Title: Ubiquitin carboxyl-terminal hydrolase 1 (Usp1), Rattus norvegicus [Q569C3]

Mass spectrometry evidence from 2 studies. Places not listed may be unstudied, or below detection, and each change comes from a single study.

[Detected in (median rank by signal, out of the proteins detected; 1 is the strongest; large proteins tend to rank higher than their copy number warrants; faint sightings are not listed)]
- heart primordium  rank 3500 of 7200 (1 study)
- primitive heart tube  rank 4400 of 7100 (1 study)
- INS-1E cells  rank 6600 of 10000 (1 study)